**OARD1 (ADP-ribose glycohydrolase OARD1) in Homo sapiens [Q9Y530] (entries 1 to 210 of 420)**

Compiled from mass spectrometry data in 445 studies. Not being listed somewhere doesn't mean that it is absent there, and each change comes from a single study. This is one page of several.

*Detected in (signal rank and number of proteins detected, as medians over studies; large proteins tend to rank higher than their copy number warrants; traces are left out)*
• CD8+ T cell clones [#65 of 2800 (1 study)]
• DAOY cells [#860 of 7000 (1 study)]
• telencephalic organoids [#790 of 5900 (1 study)]
• 2-cell embryo [#1200 of 6100 (1 study)]
• iPSC-derived dopaminergic neurons [#1700 of 8800 (1 study)]
• CD34+ hematopoietic stem/progenitor cells [#1500 of 7000 (1 study)]
• double-positive cells [#1400 of 5800 (1 study)]
• EBC-1 cells [#1600 of 7100 (1 study)]
• neurons [#1500 of 5800 (1 study)]
• JeKo-1 cells [#1500 of 5500 (1 study)]
• SK-N-BE(2) cells [#1800 of 7600 (1 study)]
• triple-negative breast cancer cells [#1000 of 2300 (1 study)]
• NCI-H660 cells [#2100 of 9500 (1 study)]
• naive T cells [#1600 of 5400 (1 study)]
• iPSC-derived midbrain progenitor cells [#1800 of 6700 (1 study)]
• memory T cells [#1600 of 5500 (1 study)]
• mobilized peripheral blood CD34+ cells [#2000 of 8300 (1 study)]
• OCI cells [#1200 of 2900 (1 study)]
• neural stem cells [#2100 of 8400 (2 studies, 1300 to 2900)]
• Huh7 cells (Homo sapiens with Severe acute respiratory syndrome coronavirus 2) [#1500 of 4200 (1 study)]
• cerebral organoids [#1900 of 6500 (6 studies, 1600 to 4000)]
• T-ALL cells [#2100 of 7500 (1 study)]
• HEL cells [#1900 of 5500 (1 study)]
• jejunal enteroids [#2100 of 6700 (1 study)]
• imBMEP-A cells [#1500 of 3500 (1 study)]
• H9 embryonic stem cells [#1700 of 4600 (1 study)]
• MOLT-4 cells [#1900 of 5600 (2 studies)]
• KM12C cells [#2100 of 6800 (1 study)]
• Merkel cell carcinoma xenograft tumor (Homo sapiens with Mus musculus) [#2700 of 11000 (1 study)]
• leukemic stem/progenitor cells [#2400 of 7800 (1 study)]
• testis [#2000 of 5700 (1 study)]
• blood [#1600 of 3400 (1 study)]
• embryonic stem cells [#2500 of 8100 (4 studies, 1300 to 3500)]
• HK-2 cells (Homo sapiens with Severe acute respiratory syndrome coronavirus 2) [#1800 of 4300 (1 study)]
• KM12SM cells [#2300 of 6700 (1 study)]
• bone marrow plasma cells [#2100 of 5900 (1 study)]
• OE19 cells [#1600 of 3200 (1 study)]
• Jurkat cells [#2300 of 6500 (14 studies, middle half 1500 to 2600)]
• RCC4 cells [#2300 of 6300 (1 study)]
• HL-60 cells [#2200 of 5700 (3 studies, 2200 to 3700)]
• neural progenitor cells [#2500 of 7300 (3 studies, 1200 to 3200)]
• MDA-MB-415 cells [#1800 of 4000 (1 study)]
• iPSC-derived cardiomyocytes [#2700 of 8600 (2 studies, 2100 to 3300)]
• embryoid bodies [#2500 of 7200 (1 study)]
• RS4;11 cells [#2300 of 5800 (1 study)]
• germinal vesicle oocytes [#2300 of 6000 (1 study)]
• K562 cells [#2400 of 6200 (20 studies, middle half 1900 to 2800)]
• brain organoids (Homo sapiens with Oropouche virus) [#2200 of 5200 (1 study)]
• iPSC-derived neuronal cells [#2700 of 7600 (1 study)]
• MOLM-13 cells [#2700 of 7600 (2 studies, 2200 to 3200)]
• ME-1 cells [#2400 of 5800 (1 study)]
• stem cell-derived cerebral organoids [#2400 of 5600 (1 study)]
• KG-1 cells [#2500 of 6000 (1 study)]
• iPSC-derived astrocytes (Homo sapiens with JC polyomavirus) [#2800 of 7600 (1 study)]
• EOL-1 cells [#2400 of 5900 (1 study)]
• peripheral blood mononuclear cells [#2500 of 5900 (3 studies, 2300 to 3100)]
• mammary epithelial and breast cancer cell lines [#2100 of 4300 (1 study)]
• ChiPS4 cells [#2000 of 3900 (1 study)]
• CD4+CCR6+ T cells [#2300 of 5000 (1 study)]
• neural stem cell spheroids [#1700 of 2600 (1 study)]
• HEL92.1.7 cells [#2500 of 5800 (1 study)]
• AML cells [#2500 of 5700 (2 studies, 2200 to 2800)]
• SD-1 cells [#2500 of 5700 (1 study)]
• iPSC-derived cardiac cells [#2700 of 6800 (1 study)]
• Ramos cells [#2500 of 5500 (4 studies, 2300 to 3100)]
• LM2 cells [#2900 of 7400 (1 study)]
• Kasumi-1 cells [#2600 of 5900 (1 study)]
• exocrine pancreas [#2600 of 5800 (2 studies, 2000 to 3100)]
• iPSC-derived midbrain dopaminergic neurons [#2800 of 6800 (2 studies, 1300 to 4300)]
• kidney organoids [#2200 of 4200 (1 study)]
• blastocyst [#2600 of 5800 (1 study)]
• LP-1 cells [#3100 of 8100 (1 study)]
• HCC1937 cells [#2200 of 4100 (1 study)]
• A549 cells (Homo sapiens with Simian adenovirus Y25 with Severe acute respiratory syndrome coronavirus 2) [#2700 of 6400 (1 study)]
• OPM-2 cells [#3100 of 8100 (1 study)]
• MDA-MB-468 cells [#2800 of 6700 (3 studies, 2500 to 3200)]
• induced pluripotent stem cells [#3100 of 7800 (12 studies, middle half 2700 to 3400)]
• MDA-MB-231 cells [#2600 of 5600 (24 studies, middle half 2000 to 3000)]
• PLB-985 cells [#2700 of 5900 (1 study)]
• jejunal mucosa [#2800 of 6400 (1 study)]
• OCI-AML2 cells [#2500 of 5200 (2 studies, 2200 to 2800)]
• MDA-MB-231-LM2 cells [#2600 of 5600 (1 study)]
• GAMG cells [#3000 of 7400 (1 study)]
• pancreatic duct-like organoids [#2500 of 5200 (2 studies, 2500 to 2600)]
• Hs 578T cells [#2600 of 5500 (1 study)]
• prostate cancer organoids [#3000 of 7100 (1 study)]
• iPS cells [#2300 of 4300 (3 studies, 1900 to 3700)]
• small airway [#1800 of 2600 (1 study)]
• KG-1a cells [#2700 of 6000 (1 study)]
• ML-2 cells [#2700 of 5800 (1 study)]
• SEM cells [#3200 of 8100 (1 study)]
• OCI-AML3 cells [#2600 of 5200 (2 studies, 2500 to 2600)]
• MM.1S cells [#3000 of 6800 (5 studies, 2700 to 3700)]
• SK-MEL-147 cells [#3200 of 8000 (1 study)]
• lymphoma cell lines [#3500 of 9100 (1 study)]
• OCI-Ly1 cells [#3300 of 7900 (1 study)]
• MD55A3 cells [#3200 of 7700 (1 study)]
• hepatocytes [#2300 of 4000 (2 studies, 2300 to 2400)]
• MCF-7 cells [#3000 of 6400 (19 studies, middle half 2300 to 3600)]
• SET-2 cells [#2900 of 5900 (1 study)]
• MV4-11 cells [#3100 of 7000 (4 studies, 1600 to 4100)]
• Caco-2 cells [#2900 of 6000 (4 studies, 2600 to 3200)]
• H1299 cells [#3300 of 7500 (2 studies, 2800 to 3700)]
• NALM-6 cells [#3400 of 8100 (1 study)]
• SK-MEL-2 cells [#3000 of 6600 (1 study)]
• Caco-2 cells (Homo sapiens with Severe acute respiratory syndrome coronavirus 2) [#2700 of 5100 (4 studies, 1900 to 3600)]
• kidney cortex [#3000 of 6200 (1 study)]
• iPSC-derived podocytes [#2200 of 3400 (1 study)]
• melanoma [#3300 of 7400 (2 studies, 2500 to 4100)]
• HT-29 cells [#3500 of 8300 (4 studies, 3400 to 4900)]
• U937 cells [#2900 of 5800 (5 studies, 2100 to 3200)]
• SIG-M5 cells [#2900 of 5800 (1 study)]
• cortical organoids [#2700 of 4900 (1 study)]
• NB4 cells [#3000 of 6000 (1 study)]
• KMS-34 cells [#2600 of 4700 (1 study)]
• spleen [#2200 of 3200 (1 study)]
• CD4+ CAR-T cells [#2700 of 5100 (1 study)]
• RERF-LC-KJ cells [#2200 of 3300 (1 study)]
• LNCaP cells [#3400 of 7700 (2 studies, 3300 to 3400)]
• BT-549 cells [#2700 of 4800 (1 study)]
• MKL-1 cells (Homo sapiens with Merkel cell polyomavirus) [#2400 of 3900 (1 study)]
• WaGa cells (Homo sapiens with Merkel cell polyomavirus) [#2500 of 4200 (1 study)]
• kidney tubules [#2800 of 5000 (1 study)]
• Panc 10.05 cells [#2900 of 5500 (1 study)]
• SW480 cells [#3500 of 7900 (5 studies, 2400 to 4200)]
• SW1463 cells [#3700 of 8600 (1 study)]
• U2OS cells [#3400 of 7500 (8 studies, middle half 2300 to 3600)]
• cancer cell lines [#3300 of 6900 (2 studies, 2500 to 4100)]
• colon [#3000 of 5600 (2 studies, 2000 to 3900)]
• skin tumor [#3200 of 6500 (1 study)]
• PL-21 cells [#3000 of 5700 (1 study)]
• T cells [#2500 of 4000 (5 studies, 1300 to 2900)]
• BLM cells [#3500 of 7700 (1 study)]
• colorectal cancer organoids [#3200 of 6400 (1 study)]
• soleus muscle [#3100 of 5800 (1 study)]
• A549 cells (Homo sapiens with Severe acute respiratory syndrome coronavirus 2) [#2700 of 4500 (3 studies, 2300 to 4300)]
• iPSC-derived neurons [#3500 of 7500 (4 studies, 2200 to 4500)]
• chronic lymphocytic leukemia cells [#2500 of 3600 (2 studies, 2000 to 3000)]
• rectal cancer [#2600 of 4000 (1 study)]
• THP-1 macrophages (Homo sapiens with Vaccinia virus) [#3500 of 7200 (1 study)]
• T47D cells [#2900 of 5200 (4 studies, 2100 to 4100)]
• iPSC-derived cardiomyocyte differentiation culture [#2700 of 4400 (1 study)]
• U1 cells (Homo sapiens with Human immunodeficiency virus 1) [#3300 of 6400 (1 study)]
• Hep3B2.1-7 cells [#3300 of 6600 (1 study)]
• honeycomb cyst airway [#2400 of 3500 (1 study)]
• iPSC-derived myoblasts [#3100 of 5700 (1 study)]
• UT-7 cells [#3100 of 5900 (1 study)]
• SW620 cells [#3400 of 6800 (3 studies, 3200 to 3700)]
• mesenchymal stem cells [#3600 of 7500 (1 study)]
• pleura [#3100 of 5500 (1 study)]
• TEX cells [#3400 of 6800 (1 study)]
• SH-SY5Y cells [#3600 of 7500 (11 studies, middle half 2700 to 3900)]
• jejunal enterocytes [#3300 of 6200 (1 study)]
• KM12 cells [#3100 of 5500 (2 studies, 1700 to 4500)]
• HEK293T cells [#3700 of 7800 (10 studies, middle half 3500 to 4300)]
• iPSC-derived astrocytes [#3500 of 6900 (2 studies, 2400 to 4600)]
• prostate cancer cells [#4100 of 9600 (1 study)]
• HaCaT cells [#4000 of 9000 (2 studies, 3800 to 4100)]
• HAP1 cells [#3600 of 7100 (10 studies, middle half 3400 to 3800)]
• SK-N-SH cells (Homo sapiens with Severe acute respiratory syndrome coronavirus 2) [#2900 of 4600 (1 study)]
• choroid plexus organoids [#3400 of 6300 (1 study)]
• stem cell-derived islets [#2900 of 4700 (1 study)]
• H441 cells [#3700 of 7700 (2 studies, 2900 to 4600)]
• THP-1 cells [#3400 of 6100 (6 studies, 2000 to 3800)]
• anterior lens capsule [#3200 of 5500 (1 study)]
• tumor [#3400 of 6200 (1 study)]
• Mono-Mac-6 cells [#3400 of 6000 (1 study)]
• iPSC-derived neural cells [#4000 of 8300 (1 study)]
• NCI-H2030 cells [#3400 of 6200 (1 study)]
• A2780 cells [#3800 of 7600 (2 studies, 2800 to 4800)]
• HT-1080 cells [#4000 of 8500 (2 studies, 3300 to 4800)]
• Huh7 cells [#4000 of 8200 (3 studies, 3700 to 5700)]
• OECM-1 cells [#3600 of 6700 (1 study)]
• fibroblasts (Homo sapiens with human cytomegalovirus) [#3600 of 6600 (1 study)]
• MEG-01 cells [#3800 of 7300 (2 studies, 3300 to 4300)]
• SK-MEL-28 cells [#4600 of 11000 (1 study)]
• BT-20 cells [#3400 of 6000 (2 studies, 2500 to 4400)]
• lung [#4200 of 8800 (3 studies, 3300 to 4600)]
• SKM-1 cells [#3400 of 6000 (1 study)]
• LS1034 cells [#3900 of 7900 (1 study)]
• Burkitt lymphoma tumor [#3100 of 4900 (1 study)]
• pancreatic islets [#3700 of 6900 (1 study)]
• THP-1 macrophages [#3300 of 5600 (3 studies, 3200 to 3500)]
• bronchoalveolar lavage fluid [#3000 of 4600 (1 study)]
• CD8+ CAR-T cells [#3600 of 6400 (1 study)]
• LS180 cells [#4700 of 11000 (1 study)]
• A375 cells [#4200 of 8600 (2 studies, 3800 to 4600)]
• SK-OV-3 cells [#3200 of 4800 (1 study)]
• H460 cells [#3700 of 6500 (1 study)]
• colorectal tumor [#4600 of 10000 (1 study)]
• MCF7 and T47D cells [#3900 of 7400 (1 study)]
• trophectoderm-like cells [#4300 of 8600 (1 study)]
• CD4+ T cells [#4000 of 7700 (2 studies, 2900 to 5100)]
• skin [#3200 of 4800 (1 study)]
• MM6 cells [#3500 of 5900 (1 study)]
• liver [#3400 of 5400 (7 studies, 1400 to 4100)]
• SUM159PT cells [#3400 of 5500 (1 study)]
• PANC-1 cells [#4100 of 7800 (3 studies, 3700 to 4300)]
• tonsil [#3300 of 5000 (1 study)]
• BT-474 cells [#3600 of 5800 (4 studies, 2200 to 4500)]
• iPSC-derived microglia [#3800 of 6700 (2 studies, 3400 to 4200)]
• kidney tubular epithelial cells [#4500 of 9200 (1 study)]
• sperm [#3700 of 6300 (2 studies, 2400 to 5000)]
• neutrophils [#3300 of 5000 (1 study)]
• RC-K8 cells [#4200 of 7800 (1 study)]
• HepG2 cells [#4200 of 8000 (10 studies, middle half 3700 to 4500)]
• KCNR cells [#4400 of 8700 (1 study)]
• HMy2.C1R cells [#4100 of 7700 (1 study)]
• OCI-AML5 cells [#3600 of 5900 (1 study)]
• LX-2 cells [#4000 of 7300 (2 studies, 3700 to 4400)]